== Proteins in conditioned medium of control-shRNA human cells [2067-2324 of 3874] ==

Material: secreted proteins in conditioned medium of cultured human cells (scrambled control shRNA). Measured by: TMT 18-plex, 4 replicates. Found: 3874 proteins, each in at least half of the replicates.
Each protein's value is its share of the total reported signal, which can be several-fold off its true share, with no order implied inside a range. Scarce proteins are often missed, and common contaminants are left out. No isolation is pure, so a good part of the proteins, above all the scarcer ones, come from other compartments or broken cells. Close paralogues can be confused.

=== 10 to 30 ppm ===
ACADVL (Very long-chain specific acyl-CoA dehydrogenase, mitochondrial): known location: mitochondrion; ACAP2 (Arf-GAP with coiled-coil, ANK repeat and PH domain-containing protein 2): known location: cell membrane and endosome membrane; ACIN1 (Apoptotic chromatin condensation inducer in the nucleus): known location: nucleus and nucleoplasm; ACP5 (Tartrate-resistant acid phosphatase type 5): known location: lysosome; ADA (Adenosine deaminase): known location: cell membrane and cell junction; ADAM8 (Disintegrin and metalloproteinase domain-containing protein 8): known location: membrane; ADI1 (Acireductone dioxygenase): known location: cytoplasm and nucleus; AHNAK2 (Protein AHNAK2): known location: nucleus; AK3 (GTP:AMP phosphotransferase AK3, mitochondrial): known location: mitochondrion; ALDH2 (Aldehyde dehydrogenase, mitochondrial): known location: mitochondrion; ANLN (Anillin): known location: nucleus and cytoplasm; AOC1 (Diamine oxidase [copper-containing]): known location: secreted and extracellular space; APRT (Adenine phosphoribosyltransferase): known location: cytoplasm; ARFIP1 (Arfaptin-1): known location: Golgi; ARHGEF12 (Rho guanine nucleotide exchange factor 12): known location: cytoplasm and membrane; ARSB (Arylsulfatase B): known location: lysosome and cell surface; ATG16L1 (Autophagy-related protein 16-1): known location: cytoplasm and preautophagosomal structure membrane; ATP6AP2 (Renin receptor): known location: endoplasmic reticulum and lysosome; ATP6V1F (V-type proton ATPase subunit F): known location: cytoplasmic vesicle and secretory vesicle; B4GALT3 (Beta-1,4-galactosyltransferase 3): known location: Golgi; BAG2 (BAG family molecular chaperone regulator 2); BCR (Breakpoint cluster region protein): known location: postsynaptic density and cell projection; BLTP3B (Bridge-like lipid transfer protein family member 3B): known location: cytoplasm and cytosol; BYSL (Bystin): known location: cytoplasm and nucleus; C1QBP (Complement component 1 Q subcomponent-binding protein, mitochondrial): known location: mitochondrion and nucleus; CAMK2D (Calcium/calmodulin-dependent protein kinase type II subunit delta): known location: cell membrane and sarcolemma; CASK (Peripheral plasma membrane protein CASK): known location: nucleus and cytoplasm.
CASP4 (Caspase-4): known location: cytoplasm and cytosol; CD14 (Monocyte differentiation antigen CD14): known location: cell membrane and secreted; CD81 (CD81 antigen): known location: cell membrane and basolateral cell membrane; CDK7 (Cyclin-dependent kinase 7): known location: nucleus and cytoplasm; CEMIP2 (Cell surface hyaluronidase CEMIP2): known location: cell membrane; CEP43 (Centrosomal protein 43): known location: cytoplasm and cytoskeleton; CHD4 (Chromodomain-helicase-DNA-binding protein 4): known location: nucleus and cytoplasm; CHM (Rab proteins geranylgeranyltransferase component A 1): known location: cytoplasm and cytosol; CHMP2A (Charged multivesicular body protein 2a): known location: late endosome membrane and nucleus; CLEC3B (Tetranectin): known location: secreted; CNPY2 (Protein canopy homolog 2): known location: endoplasmic reticulum; COPS5 (COP9 signalosome complex subunit 5): known location: cytoplasm and cytosol; CSK (Tyrosine-protein kinase CSK): known location: cytoplasm and cell membrane; CSNK1D (Casein kinase I isoform delta): known location: cytoplasm and nucleus; CTTNBP2NL (CTTNBP2 N-terminal-like protein): known location: cell projection and lamellipodium; CUL5 (Cullin-5): known location: nucleus; CWC27 (Spliceosome-associated protein CWC27 homolog): known location: nucleus; CYB5R2 (NADH-cytochrome b5 reductase 2); DBT (Lipoamide acyltransferase component of branched-chain alpha-keto acid dehydrogenase complex, mitochondrial): known location: mitochondrion; DDX19A (ATP-dependent RNA helicase DDX19A): known location: cytoplasm and nucleus; DHX36 (ATP-dependent DNA/RNA helicase DHX36): known location: nucleus and cytoplasm; DHX8 (ATP-dependent RNA helicase DHX8): known location: nucleus; DNTTIP2 (Deoxynucleotidyltransferase terminal-interacting protein 2): known location: nucleus and nucleolus; DPY30 (Protein dpy-30 homolog): known location: nucleus and Golgi; DRAP1 (Dr1-associated corepressor): known location: nucleus; ECH1 (Delta(3,5)-Delta(2,4)-dienoyl-CoA isomerase, mitochondrial): known location: mitochondrion and peroxisome; EIF2B4 (Translation initiation factor eIF2B subunit delta): known location: cytoplasm and cytosol.
ELMO2 (Engulfment and cell motility protein 2): known location: cytoplasm and cytosol; ELP3 (Elongator complex protein 3): known location: cytoplasm and nucleus; EPS15 (Epidermal growth factor receptor substrate 15): known location: cytoplasm and cell membrane; EXOC2 (Exocyst complex component 2): known location: midbody and midbody ring; EXOSC6 (Exosome complex component MTR3): known location: cytoplasm and nucleus; FAHD1 (Oxaloacetate tautomerase FAHD1, mitochondrial): known location: mitochondrion and cytoplasm; FAHD2A (Oxaloacetate tautomerase FAHD2A, mitochondrial): known location: mitochondrion; FAM118B (Protein FAM118B): known location: nucleus and cajal body; FARSA (Phenylalanine--tRNA ligase alpha subunit): known location: cytoplasm; FBXL18 (F-box/LRR-repeat protein 18); FN3KRP (Ketosamine-3-kinase); FUBP3 (Far upstream element-binding protein 3): known location: nucleus; FUT8 (Alpha-(1,6)-fucosyltransferase): known location: Golgi; GALNT5 (Polypeptide N-acetylgalactosaminyltransferase 5): known location: Golgi; GGA1 (ADP-ribosylation factor-binding protein GGA1): known location: Golgi and endosome membrane; GMPPB (Mannose-1-phosphate guanylyltransferase catalytic subunit beta): known location: cytoplasm; GNB1 (Guanine nucleotide-binding protein G(I)/G(S)/G(T) subunit beta-1); GNB1L (Guanine nucleotide-binding protein subunit beta-like protein 1): known location: cytoplasm and nucleus; GNB2 (Guanine nucleotide-binding protein G(I)/G(S)/G(T) subunit beta-2): known location: cytoplasm and perinuclear region; GNG12 (Guanine nucleotide-binding protein G(I)/G(S)/G(O) subunit gamma-12): known location: cell membrane; GPHN (Gephyrin): known location: postsynaptic cell membrane and cell membrane; GSTM1 (Glutathione S-transferase Mu 1): known location: cytoplasm; GSTM2 (Glutathione S-transferase Mu 2): known location: cytoplasm; GSTM3 (Glutathione S-transferase Mu 3): known location: cytoplasm; GYG1 (Glycogenin-1): known location: cytoplasm and nucleus; HABP2 (Factor VII-activating protease): known location: secreted; HDGFL2 (Hepatoma-derived growth factor-related protein 2): known location: nucleus and cytoplasm.
HDHD2 (Haloacid dehalogenase-like hydrolase domain-containing protein 2); HERC4 (Probable E3 ubiquitin-protein ligase HERC4): known location: cytoplasm and cytosol; HIBADH (3-hydroxyisobutyrate dehydrogenase, mitochondrial): known location: mitochondrion; HIF1AN (Hypoxia-inducible factor 1-alpha inhibitor): known location: nucleus and cytoplasm; HMGCS1 (Hydroxymethylglutaryl-CoA synthase, cytoplasmic): known location: cytoplasm; HRAS (GTPase HRas): known location: cell membrane and Golgi; HSD17B10 (3-hydroxyacyl-CoA dehydrogenase type-2): known location: mitochondrion; HSDL2 (Hydroxysteroid dehydrogenase-like protein 2): known location: peroxisome and mitochondrion; IAH1 (Isoamyl acetate-hydrolyzing esterase 1 homolog); IFIT1 (Antiviral innate immune response effector IFIT1): known location: cytoplasm; IFIT2 (Interferon-induced protein with tetratricopeptide repeats 2): known location: cytoplasm and endoplasmic reticulum; IFIT3 (Interferon-induced protein with tetratricopeptide repeats 3): known location: cytoplasm and mitochondrion; ILK (Scaffold protein ILK): known location: cell junction and focal adhesion; ILKAP (Integrin-linked kinase-associated serine/threonine phosphatase 2C): known location: cytoplasm; IQGAP3 (Ras GTPase-activating-like protein IQGAP3); ITPA (Inosine triphosphate pyrophosphatase): known location: cytoplasm; JPT1 (Jupiter microtubule associated homolog 1): known location: nucleus and cytoplasm; JPT2 (Jupiter microtubule associated homolog 2): known location: cytoplasm and nucleus; JUP (Junction plakoglobin): known location: cell junction and adherens junction; KDM1A (Lysine-specific histone demethylase 1A): known location: nucleus and chromosome; KIF23 (Kinesin-like protein KIF23): known location: nucleus and cytoplasm; KIF2A (Kinesin-like protein KIF2A): known location: cytoplasm and cytoskeleton; KLC2 (Kinesin light chain 2): known location: cytoplasm and cytoskeleton; KNTC1 (Kinetochore-associated protein 1): known location: cytoplasm and nucleus; KPNA1 (Importin subunit alpha-5): known location: cytoplasm and nucleus; LANCL1 (Glutathione S-transferase LANCL1): known location: cytoplasm and cell membrane; LGALS8 (Galectin-8): known location: cytoplasmic vesicle and cytoplasm.
LMCD1 (LIM and cysteine-rich domains protein 1): known location: cytoplasm and nucleus; LXN (Latexin): known location: cytoplasm; LYPLA1 (Acyl-protein thioesterase 1): known location: cytoplasm and cell membrane; LZTFL1 (Leucine zipper transcription factor-like protein 1): known location: cytoplasm; M6PR (Cation-dependent mannose-6-phosphate receptor): known location: lysosome; MAGED2 (Melanoma-associated antigen D2); MANBA (Beta-mannosidase): known location: lysosome; MBTPS1 (Membrane-bound transcription factor site-1 protease): known location: endoplasmic reticulum and Golgi; MCM7 (DNA replication licensing factor MCM7): known location: nucleus and chromosome; ME3 (NADP-dependent malic enzyme, mitochondrial): known location: mitochondrion; MEAK7 (MTOR-associated protein MEAK7): known location: membrane and cytoplasm; MICB (MHC class I polypeptide-related sequence B): known location: cell membrane; MIX23 (Protein MIX23); MLEC (Malectin): known location: endoplasmic reticulum; MPRIP (Myosin phosphatase Rho-interacting protein): known location: cytoplasm and cytoskeleton; MPZL1 (Myelin protein zero-like protein 1): known location: membrane; MT1E (Metallothionein-1E); NAGA (Alpha-N-acetylgalactosaminidase): known location: lysosome; NAPA (Alpha-soluble NSF attachment protein): known location: cell membrane; NAPG (Gamma-soluble NSF attachment protein): known location: membrane and Golgi; NENF (Neudesin): known location: secreted and extracellular space; NFKB2 (Nuclear factor NF-kappa-B p100 subunit): known location: nucleus and cytoplasm; NISCH (Nischarin): known location: cell membrane and cytoplasm; NLE1 (Notchless protein homolog 1): known location: nucleus and nucleolus; NPM3 (Nucleoplasmin-3): known location: nucleus and nucleolus; NUDT19 (Acyl-coenzyme A diphosphatase NUDT19): known location: peroxisome; NUF2 (Kinetochore protein Nuf2): known location: nucleus and chromosome.
NUFIP2 (FMR1-interacting protein NUFIP2): known location: nucleus and cytoplasm; NUP107 (Nuclear pore complex protein Nup107): known location: nucleus and nuclear pore complex; NUP50 (Nuclear pore complex protein Nup50): known location: nucleus and nuclear pore complex; OPA1 (Dynamin-like GTPase OPA1, mitochondrial): known location: mitochondrion; OSTF1 (Osteoclast-stimulating factor 1): known location: cytoplasm; OTULIN (Ubiquitin thioesterase otulin): known location: cytoplasm; P3H2 (Prolyl 3-hydroxylase 2): known location: endoplasmic reticulum and sarcoplasmic reticulum; PAIP1 (Polyadenylate-binding protein-interacting protein 1): known location: cytoplasm; PAXX (Protein PAXX): known location: nucleus and chromosome; PCDHB10 (Protocadherin beta-10): known location: cell membrane; PDCL3 (Phosducin-like protein 3): known location: cytoplasm and perinuclear region; PDE12 (2',5'-phosphodiesterase 12): known location: mitochondrion; PDS5B (Sister chromatid cohesion protein PDS5 homolog B): known location: nucleus; PFKFB2 (6-phosphofructo-2-kinase/fructose-2,6-bisphosphatase 2); PGGT1B (Geranylgeranyl transferase type-1 subunit beta); PHYHD1 (Phytanoyl-CoA dioxygenase domain-containing protein 1); PLEKHA5 (Pleckstrin homology domain-containing family A member 5): known location: cytoplasm; PLXDC2 (Plexin domain-containing protein 2): known location: membrane; PM20D2 (Xaa-Arg dipeptidase); PMM2 (Phosphomannomutase 2): known location: cytoplasm; POFUT1 (GDP-fucose protein O-fucosyltransferase 1): known location: endoplasmic reticulum; POLD1 (DNA polymerase delta catalytic subunit): known location: nucleus; POR (NADPH--cytochrome P450 reductase): known location: endoplasmic reticulum; PPP2R2C (Serine/threonine-protein phosphatase 2A 55 kDa regulatory subunit B gamma isoform); PPP3R1 (Calcineurin subunit B type 1): known location: cytoplasm and cytosol; PQBP1 (Polyglutamine-binding protein 1): known location: nucleus and cytoplasmic granule; PREPL (Prolyl endopeptidase-like): known location: cytoplasm and cytosol.
PRMT6 (Protein arginine N-methyltransferase 6): known location: nucleus; PRP4K (Serine/threonine-protein kinase PRP4 homolog): known location: nucleus and chromosome; PSME3IP1 (PSME3-interacting protein): known location: nucleus; PSMG2 (Proteasome assembly chaperone 2): known location: nucleus; PTPN2 (Tyrosine-protein phosphatase non-receptor type 2): known location: endoplasmic reticulum and nucleus; PTRHD1 (Putative peptidyl-tRNA hydrolase PTRHD1); PURB (Transcriptional regulator protein Pur-beta): known location: nucleus; PYCR3 (Pyrroline-5-carboxylate reductase 3): known location: cytoplasm; RAB18 (Ras-related protein Rab-18): known location: endoplasmic reticulum and Golgi; RAB2B (Ras-related protein Rab-2B): known location: cell membrane and endoplasmic reticulum; RABEP1 (Rab GTPase-binding effector protein 1): known location: cytoplasm and early endosome; RABGAP1 (Rab GTPase-activating protein 1): known location: cytoplasm and cytosol; RAI14 (Ankycorbin): known location: cytoplasm and cytoskeleton; RALY (RNA-binding protein Raly): known location: nucleus; RBM15 (RNA-binding protein 15): known location: nucleus and nucleoplasm; RBM6 (RNA-binding protein 6): known location: nucleus; RBX1 (E3 ubiquitin-protein ligase RBX1): known location: cytoplasm and nucleus; RELA (Transcription factor p65): known location: nucleus and cytoplasm; RIC8A (Chaperone Ric-8A): known location: cytoplasm and cell cortex; RIPK1 (Receptor-interacting serine/threonine-protein kinase 1): known location: cytoplasm and cell membrane; RMDN1 (Regulator of microtubule dynamics protein 1): known location: cytoplasm and cytoskeleton; RNF114 (E3 ubiquitin-protein ligase RNF114): known location: cytoplasm and nucleus; RNMT (mRNA cap guanine-N(7) methyltransferase): known location: nucleus; RP2 (Protein XRP2): known location: cell membrane and cell projection; RPL32 (Large ribosomal subunit protein eL32): known location: cytoplasm; RPL35 (Large ribosomal subunit protein uL29): known location: cytoplasm; RPRD2 (Regulation of nuclear pre-mRNA domain-containing protein 2).
RPUSD2 (Pseudouridylate synthase RPUSD2); RRM2B (Ribonucleoside-diphosphate reductase subunit M2 B): known location: cytoplasm and nucleus; RTCA (RNA 3'-terminal phosphate cyclase): known location: nucleus and nucleoplasm; RTF2 (Replication termination factor 2): known location: chromosome; SAAL1 (Protein SAAL1): known location: nucleus; SAP30BP (SAP30-binding protein): known location: nucleus; SART1 (U4/U6.U5 tri-snRNP-associated protein 1): known location: nucleus; SCPEP1 (Retinoid-inducible serine carboxypeptidase): known location: secreted; SCRIB (Protein scribble homolog): known location: cell membrane and cell junction; SEC14L2 (SEC14-like protein 2): known location: cytoplasm and nucleus; SEMA3C (Semaphorin-3C): known location: secreted; SETD3 (Actin-histidine N-methyltransferase): known location: cytoplasm and nucleus; SLC38A2 (Sodium-coupled neutral amino acid symporter 2): known location: cell membrane; SMAP1 (Stromal membrane-associated protein 1): known location: cell membrane; SMNDC1 (Survival of motor neuron-related-splicing factor 30): known location: nucleus and cajal body; SMYD5 (Protein-lysine N-trimethyltransferase SMYD5): known location: cytoplasm; SNX27 (Sorting nexin-27): known location: early endosome membrane and cytoplasm; SNX5 (Sorting nexin-5): known location: endosome and early endosome; SOD3 (Extracellular superoxide dismutase [Cu-Zn]): known location: secreted and extracellular space; SPAG7 (Sperm-associated antigen 7): known location: nucleus; SPATS2L (SPATS2-like protein): known location: cytoplasm and nucleus; SRPX2 (Sushi repeat-containing protein SRPX2): known location: secreted and cytoplasm; SRRM2 (Serine/arginine repetitive matrix protein 2): known location: nucleus; SRSF10 (Serine/arginine-rich splicing factor 10): known location: nucleus and cytoplasm; STAM (Signal transducing adapter molecule 1): known location: cytoplasm and early endosome membrane; STAMBPL1 (AMSH-like protease); STRN (Striatin): known location: cytoplasm and membrane.
STRN3 (Striatin-3): known location: cytoplasm and membrane; SUCLG1 (Succinate--CoA ligase [ADP/GDP-forming] subunit alpha, mitochondrial): known location: mitochondrion; SUMF2 (Inactive C-alpha-formylglycine-generating enzyme 2): known location: endoplasmic reticulum; SUPT6H (Transcription elongation factor SPT6): known location: nucleus; SUSD5 (Sushi domain-containing protein 5): known location: membrane; TACC1 (Transforming acidic coiled-coil-containing protein 1): known location: cytoplasm and nucleus; TACC2 (Transforming acidic coiled-coil-containing protein 2): known location: cytoplasm and nucleus; TACC3 (Transforming acidic coiled-coil-containing protein 3): known location: cytoplasm and cytoskeleton; TAGLN (Transgelin): known location: cytoplasm; TBC1D13 (TBC1 domain family member 13): known location: membrane and cytoplasm; TBC1D4 (TBC1 domain family member 4): known location: cytoplasm; TBCE (Tubulin-specific chaperone E): known location: cytoplasm and cytoskeleton; TCEAL3 (Transcription elongation factor A protein-like 3): known location: nucleus; TGOLN2 (Trans-Golgi network integral membrane protein 2): known location: cell membrane and Golgi; THOC3 (THO complex subunit 3): known location: nucleus; TMED9 (Transmembrane emp24 domain-containing protein 9): known location: endoplasmic reticulum and Golgi; TPMT (Thiopurine S-methyltransferase): known location: cytoplasm; TRA2A (Transformer-2 protein homolog alpha): known location: nucleus; TRA2B (Transformer-2 protein homolog beta): known location: nucleus; TRIM16 (Tripartite motif-containing protein 16): known location: cytoplasm; TRIM21 (E3 ubiquitin-protein ligase TRIM21): known location: cytoplasm and cytoplasmic vesicle; TRIR (Telomerase RNA component interacting RNase); TTC4 (Tetratricopeptide repeat protein 4): known location: nucleus and nucleoplasm; TTC9C (Tetratricopeptide repeat protein 9C); TXNDC9 (Thioredoxin domain-containing protein 9): known location: cytoplasm and nucleus; U2SURP (U2 snRNP-associated SURP motif-containing protein): known location: nucleus; UBE2O ((E3-independent) E2 ubiquitin-conjugating enzyme): known location: cytoplasm and nucleus.
UBR7 (Putative E3 ubiquitin-protein ligase UBR7); UBXN7 (UBX domain-containing protein 7): known location: nucleus; UCHL5 (Ubiquitin carboxyl-terminal hydrolase isozyme L5): known location: cytoplasm and nucleus; UGGT1 (UDP-glucose:glycoprotein glucosyltransferase 1): known location: endoplasmic reticulum; VPS28 (Vacuolar protein sorting-associated protein 28 homolog): known location: cell membrane and late endosome membrane; VPS45 (Vacuolar protein sorting-associated protein 45): known location: Golgi and endosome membrane; WDR26 (WD repeat-containing protein 26): known location: cytoplasm and nucleus; WDR48 (WD repeat-containing protein 48): known location: nucleus and cytoplasm; WFS1 (Wolframin): known location: endoplasmic reticulum and cytoplasmic vesicle; YTHDF1 (YTH domain-containing family protein 1): known location: cytoplasm and p-body; YTHDF3 (YTH domain-containing family protein 3): known location: cytoplasm and cytosol; YY1 (Transcriptional repressor protein YY1): known location: nucleus; ZBTB8OS (Protein archease); ZFAND1 (AN1-type zinc finger protein 1): known location: cytoplasm and stress granule; ZNF706 (Zinc finger protein 706): known location: cytoplasm and nucleus.